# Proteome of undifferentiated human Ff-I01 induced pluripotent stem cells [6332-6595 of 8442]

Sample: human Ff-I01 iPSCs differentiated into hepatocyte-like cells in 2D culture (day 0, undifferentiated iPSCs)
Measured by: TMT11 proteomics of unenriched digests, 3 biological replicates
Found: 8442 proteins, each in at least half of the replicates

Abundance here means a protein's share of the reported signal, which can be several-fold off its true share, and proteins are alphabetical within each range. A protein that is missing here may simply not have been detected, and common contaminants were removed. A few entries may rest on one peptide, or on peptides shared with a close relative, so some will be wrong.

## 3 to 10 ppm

| gene | protein |
| --- | --- |
| AADAT | Kynurenine/alpha-aminoadipate aminotransferase, mitochondrial |
| ABHD5 | 1-acylglycerol-3-phosphate O-acyltransferase ABHD5 |
| ABLIM1 | Actin-binding LIM protein 1 |
| ACD | Adrenocortical dysplasia protein homolog |
| ACE | Angiotensin-converting enzyme |
| ACP6 | Lysophosphatidic acid phosphatase type 6 |
| ACTMAP | Actin maturation protease |
| ACTR6 | Actin-related protein 6 |
| AFF4 | AF4/FMR2 family member 4 |
| AKAP5 | A-kinase anchor protein 5 |
| ALKBH7 | Alpha-ketoglutarate-dependent dioxygenase alkB homolog 7, mitochondrial |
| ANAPC10 | Anaphase-promoting complex subunit 10 |
| ANKRD11 | Ankyrin repeat domain-containing protein 11 |
| ANTXR2 | Anthrax toxin receptor 2 |
| APH1A | Gamma-secretase subunit APH-1A |
| APOBEC3C | DNA dC->dU-editing enzyme APOBEC-3C |
| ARHGAP10 | Rho GTPase-activating protein 10 |
| ASAP1 | Arf-GAP with SH3 domain, ANK repeat and PH domain-containing protein 1 |
| ASPM | Abnormal spindle-like microcephaly-associated protein |
| ATP2B3 | Plasma membrane calcium-transporting ATPase 3 |
| B3GNT2 | N-acetyllactosaminide beta-1,3-N-acetylglucosaminyltransferase 2 |
| BARD1 | BRCA1-associated RING domain protein 1 |
| BRAF | Serine/threonine-protein kinase B-raf |
| BRCA1 | Breast cancer type 1 susceptibility protein |
| BRPF1 | Peregrin |
| C11orf57 | NKAP domain containing 1 |
| C15orf39 | Uncharacterized protein C15orf39 |
| C15orf40 | UPF0235 protein C15orf40 |
| C1RL | Complement C1r subcomponent-like protein |
| CADM2 | Cell adhesion molecule 2 |
| CCDC174 | Coiled-coil domain-containing protein 174 |
| CCNB2 | G2/mitotic-specific cyclin-B2 |
| CDCA3 | Cell division cycle-associated protein 3 |
| CEBPB | CCAAT/enhancer-binding protein beta |
| CENPB | Major centromere autoantigen B |
| CER1 | Cerberus |
| CFI | Complement factor I |
| CHAC2 | Glutathione-specific gamma-glutamylcyclotransferase 2 |
| CHKA | Choline kinase alpha |
| CHPF2 | Chondroitin sulfate glucuronyltransferase |
| CHST13 | Carbohydrate sulfotransferase 13 |
| CLSTN1 | Calsyntenin-1 |
| CLVS2 | Clavesin-2 |
| COP1 | E3 ubiquitin-protein ligase COP1 |
| COQ7 | 5-demethoxyubiquinone hydroxylase, mitochondrial |
| COX11 | Cytochrome c oxidase assembly protein COX11, mitochondrial |
| CPEB4 | Cytoplasmic polyadenylation element-binding protein 4 |
| CRADD | Death domain-containing protein CRADD |
| CROT | Peroxisomal carnitine O-octanoyltransferase |
| CRTC1 | CREB-regulated transcription coactivator 1 |
| CRYL1 | Lambda-crystallin homolog |
| CSNK1G1 | Casein kinase I isoform gamma-1 |
| CTSH | Pro-cathepsin H |
| CXorf38 | Uncharacterized protein CXorf38 |
| CYBA | Cytochrome b-245 light chain |
| CYP4X1 | Cytochrome P450 4X1 |
| DDHD2 | Triacylglycerol hydrolase DDHD2 |
| DEF8 | Differentially expressed in FDCP 8 homolog |
| DGKA | Diacylglycerol kinase |
| DGUOK | Deoxyguanosine kinase, mitochondrial |
| DNAAF2 | Protein kintoun |
| DPYS | Dihydropyrimidinase |
| DVL1 | Segment polarity protein dishevelled homolog DVL-1 |
| EAF1 | ELL-associated factor 1 |
| EFCAB14 | EF-hand calcium-binding domain-containing protein 14 |
| EFHD1 | EF-hand domain-containing protein D1 |
| ELF2 | ETS-related transcription factor Elf-2 |
| EMB | Embigin |
| EMC6 | ER membrane protein complex subunit 6 |
| ENTPD5 | Ectonucleoside triphosphate diphosphohydrolase 5 |
| EPC1 | Enhancer of polycomb homolog 1 |
| EPSTI1 | Epithelial-stromal interaction protein 1 |
| EPT1 | Ethanolaminephosphotransferase 1 |
| ERBB3 | Receptor tyrosine-protein kinase erbB-3 |
| ERCC4 | DNA repair endonuclease XPF |
| EXOG | Nuclease EXOG, mitochondrial |
| FAM193B | Protein FAM193B |
| FAM76B | Protein FAM76B |
| FAM83G | Protein FAM83G |
| FAM8A1 | Protein FAM8A1 |
| FBXL15 | F-box/LRR-repeat protein 15 |
| FBXO17 | F-box only protein 17 |
| FEM1B | Protein fem-1 homolog B |
| FGD1 | FYVE, RhoGEF and PH domain-containing protein 1 |
| FHIP2B | FHF complex subunit HOOK-interacting protein 2B |
| FIG4 | Polyphosphoinositide phosphatase |
| FKRP | Ribitol 5-phosphate transferase FKRP |
| FLCN | Folliculin |
| FRMD4A | FERM domain-containing protein 4A |
| FSBP | Fibrinogen silencer-binding protein |
| G6PC3 | Glucose-6-phosphatase 3 |
| GDF3 | Growth/differentiation factor 3 |
| GDPGP1 | GDP-D-glucose phosphorylase 1 |
| GNG7 | Guanine nucleotide-binding protein G(I)/G(S)/G(O) subunit gamma-7 |
| GNPTAB | N-acetylglucosamine-1-phosphotransferase subunits alpha/beta |
| GNPTG | N-acetylglucosamine-1-phosphotransferase subunit gamma |
| GPRASP2 | G-protein coupled receptor-associated sorting protein 2 |
| GTF2H5 | General transcription factor IIH subunit 5 |
| GTPBP8 | GTP-binding protein 8 |
| GTSE1 | G2 and S phase-expressed protein 1 |
| H7C0S8 | Argininosuccinate lyase |
| HASPIN | Serine/threonine-protein kinase haspin |
| HAUS8 | HAUS augmin-like complex subunit 8 |
| HDAC4 | Histone deacetylase 4 |
| HDAC7 | Histone deacetylase |
| HDHD1 | Pseudouridine-5-phosphatase |
| ICE1 | Little elongation complex subunit 1 |
| IER3IP1 | Immediate early response 3-interacting protein 1 |
| IFT57 | Intraflagellar transport protein 57 homolog |
| ING3 | Inhibitor of growth protein |
| INO80 | Chromatin-remodeling ATPase INO80 |
| INO80C | INO80 complex subunit C |
| JTB | Protein JTB |
| KAT6A | Histone acetyltransferase KAT6A |
| KDM5A | Lysine-specific demethylase 5A |
| KIAA0930 | Uncharacterized protein KIAA0930 |
| KXD1 | KxDL motif-containing protein 1 |
| L1CAM | Neural cell adhesion molecule L1 |
| LRCH1 | Leucine-rich repeat and calponin homology domain-containing protein 1 |
| LRP4 | Low-density lipoprotein receptor-related protein 4 |
| LRRC4B | Leucine-rich repeat-containing protein 4B |
| LYSMD3 | LysM and putative peptidoglycan-binding domain-containing protein 3 |
| LZTS3 | Leucine zipper putative tumor suppressor 3 |
| MACO1 | Macoilin |
| MAN1A1 | Mannosyl-oligosaccharide 1,2-alpha-mannosidase IA |
| MAPK12 | Mitogen-activated protein kinase 12 |
| MARCHF5 | E3 ubiquitin-protein ligase MARCHF5 |
| MED7 | Mediator of RNA polymerase II transcription subunit 7 |
| MEST | Mesoderm-specific transcript homolog protein |
| METTL8 | Methyltransferase-like protein 8 |
| MFSD10 | Major facilitator superfamily domain-containing protein 10 |
| MGAT5 | Alpha-1,6-mannosylglycoprotein 6-beta-N-acetylglucosaminyltransferase A |
| MIER2 | Mesoderm induction early response protein 2 |
| MND1 | Meiotic nuclear division protein 1 homolog |
| MROH1 | Maestro heat-like repeat-containing protein family member 1 |
| MTRF1 | Peptide chain release factor 1, mitochondrial |
| MVB12B | Multivesicular body subunit 12B |
| MVP | Major vault protein |
| MYSM1 | Deubiquitinase MYSM1 |
| NCBP2AS2 | Protein NCBP2AS2 |
| NEMP1 | Nuclear envelope integral membrane protein 1 |
| NFKBIB | NF-kappa-B inhibitor beta |
| NFYA | Nuclear transcription factor Y subunit alpha |
| NME6 | Nucleoside diphosphate kinase |
| NPC1L1 | NPC1-like intracellular cholesterol transporter 1 |
| NPL | N-acetylneuraminate lyase |
| NPNT | Nephronectin |
| NYNRIN | Protein NYNRIN |
| OXR1 | Oxidation resistance protein 1 |
| P2RX4 | P2X purinoceptor |
| PANX1 | Pannexin-1 |
| PBLD | Phenazine biosynthesis-like domain-containing protein |
| PCDH10 | Protocadherin-10 |
| PCYT1B | Choline-phosphate cytidylyltransferase B |
| PGAP6 | Post-GPI attachment to proteins factor 6 |
| PHETA1 | Sesquipedalian-1 |
| PHF20L1 | PHD finger protein 20-like protein 1 |
| PHLDB3 | Pleckstrin homology-like domain family B member 3 |
| PICK1 | PRKCA-binding protein |
| PIP5K1A | Phosphatidylinositol 4-phosphate 5-kinase type-1 alpha |
| PLEKHG2 | Pleckstrin homology domain-containing family G member 2 |
| PLEKHJ1 | Pleckstrin homology domain-containing family J member 1 |
| PLSCR1 | Phospholipid scramblase 1 |
| POC5 | Centrosomal protein POC5 |
| PPIC | Peptidyl-prolyl cis-trans isomerase C |
| PPP1R14A | Protein phosphatase 1 regulatory subunit 14A |
| PPT2 | Lysosomal thioesterase PPT2 |
| PRKAR1B | cAMP-dependent protein kinase type I-beta regulatory subunit |
| PRKCB | Protein kinase C beta type |
| PTPMT1 | Phosphatidylglycerophosphatase and protein-tyrosine phosphatase 1 |
| PXMP2 | Peroxisomal membrane protein 2 |
| RAB30 | Ras-related protein Rab-30 |
| RABIF | Guanine nucleotide exchange factor MSS4 |
| RAC3 | Ras-related C3 botulinum toxin substrate 3 |
| RALGAPA2 | Ral GTPase-activating protein subunit alpha-2 |
| RBM20 | RNA-binding protein 20 |
| RFFL | E3 ubiquitin-protein ligase rififylin |
| RIC8B | Synembryn-B |
| RND3 | Rho-related GTP-binding protein RhoE |
| RNF141 | RING finger protein 141 |
| RNF41 | E3 ubiquitin-protein ligase NRDP1 |
| RP9 | Retinitis pigmentosa 9 protein |
| RPAP2 | Putative RNA polymerase II subunit B1 CTD phosphatase RPAP2 |
| SARAF | Store-operated calcium entry-associated regulatory factor |
| SARG | Specifically androgen-regulated gene protein |
| SART3 |  |
| SCYL3 | Protein-associating with the carboxyl-terminal domain of ezrin |
| SELENOO | Protein adenylyltransferase SelO, mitochondrial |
| SELK | Selenoprotein K |
| SERPINI1 | Neuroserpin |
| SFRP2 | Secreted frizzled-related protein 2 |
| SIPA1 | Signal-induced proliferation-associated protein 1 |
| SLC1A1 | Excitatory amino acid transporter 3 |
| SLC25A10 | Mitochondrial dicarboxylate carrier |
| SLC38A9 | Sodium-coupled neutral amino acid transporter 9 |
| SLC39A6 | Zinc transporter ZIP6 |
| SLIT3 | Slit homolog 3 protein |
| SMPD1 | Sphingomyelin phosphodiesterase |
| SNX24 | Sorting nexin-24 |
| SOS1 | Son of sevenless homolog 1 |
| SOX13 | Transcription factor SOX-13 |
| SPTLC3 | Serine palmitoyltransferase 3 |
| SSFA2 | Sperm-specific antigen 2 |
| STEAP2 | Metalloreductase STEAP2 |
| STK10 | Serine/threonine-protein kinase 10 |
| STRIP2 | Striatin-interacting protein 2 |
| SUCO | SUN domain-containing ossification factor |
| SULT1A1 | Sulfotransferase 1A1 |
| SYN2 | Synapsin-2 |
| TANK | TRAF family member-associated NF-kappa-B activator |
| TBC1D7 | TBC1 domain family member 7 |
| TBCEL | Tubulin-specific chaperone cofactor E-like protein |
| TCTN3 | Tectonic-3 |
| TDG | G/T mismatch-specific thymine DNA glycosylase |
| TEAD1 | Transcriptional enhancer factor TEF-1 |
| TFAP4 | Transcription factor AP-4 |
| TGM2 | Protein-glutamine gamma-glutamyltransferase 2 |
| TIMM29 | Mitochondrial import inner membrane translocase subunit Tim29 |
| TMCO3 | Transmembrane and coiled-coil domain-containing protein 3 |
| TMEM115 | Transmembrane protein 115 |
| TMEM120A | Transmembrane protein 120A |
| TMEM131L | Transmembrane protein 131-like |
| TMEM167B | Protein kish-B |
| TMEM256-PLSCR3 | Phospholipid scramblase 3 |
| TNFRSF1A | Tumor necrosis factor receptor superfamily member 1A |
| TNKS | Tankyrase-1 |
| TOR2A | Torsin-2A |
| TRIM4 | E3 ubiquitin-protein ligase TRIM4 |
| TSPYL1 | Testis-specific Y-encoded-like protein 1 |
| TSR3 | 18S rRNA aminocarboxypropyltransferase |
| TUBGCP6 | Gamma-tubulin complex component 6 |
| TYSND1 | Peroxisomal leader peptide-processing protease |
| TYW1 | S-adenosyl-L-methionine-dependent tRNA 4-demethylwyosine synthase TYW1 |
| UBE2D2 | Ubiquitin-conjugating enzyme E2 D2 |
| UCK1 | Uridine-cytidine kinase 1 |
| USP42 | Ubiquitin carboxyl-terminal hydrolase 42 |
| USP46 | Ubiquitin carboxyl-terminal hydrolase 46 |
| VTI1A | Vesicle transport through interaction with t-SNAREs homolog 1A |
| WASHC2C | WASH complex subunit 2C |
| WDTC1 | WD and tetratricopeptide repeats protein 1 |
| WNK2 | Serine/threonine-protein kinase WNK2 |
| YIF1A | Protein YIF1A |
| ZBTB11 | Zinc finger and BTB domain-containing protein 11 |
| ZBTB9 | Zinc finger and BTB domain-containing protein 9 |
| ZCCHC10 | Zinc finger CCHC domain-containing protein 10 |
| ZER1 | Protein zer-1 homolog |
| ZFP36L1 | mRNA decay activator protein ZFP36L1 |
| ZFP91 | E3 ubiquitin-protein ligase ZFP91 |
| ZMYND11 | Zinc finger MYND domain-containing protein 11 |
| ZNF121 | Zinc finger protein 121 |
| ZNF460 | Zinc finger protein 460 |
| ZNF511 | Zinc finger protein 511 |
| ZNF629 | Zinc finger protein 629 |
| ZNF740 | Zinc finger protein 740 |
| ZNF768 | Zinc finger protein 768 |

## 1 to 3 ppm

| gene name | protein |
| --- | --- |
| CNTNAP1 | Contactin-associated protein 1 |
| H1-3 | Histone H1.3 |
| IFT70A | Intraflagellar transport protein 70A |
| MYO10 | Unconventional myosin-X |
| NAGPA | N-acetylglucosamine-1-phosphodiester alpha-N-acetylglucosaminidase |
| RPS6KC1 | Ribosomal protein S6 kinase delta-1 |
| SMYD4 | Protein-lysine N-methyltransferase SMYD4 |
| TPD52L1 | Tumor protein D53 |
| XPR1 | Solute carrier family 53 member 1 |